Title: N-Methyl-UMP

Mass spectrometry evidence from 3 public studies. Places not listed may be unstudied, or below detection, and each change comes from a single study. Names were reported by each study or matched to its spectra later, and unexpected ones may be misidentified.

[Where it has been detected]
  cerebellum (Homo sapiens) | 1 study
  inferior temporal gyrus (Homo sapiens) | 1 study
  HEK293 cells (Homo sapiens) | 1 study
  heart (Mus musculus) | 1 study
  liver (Mus musculus) | 1 study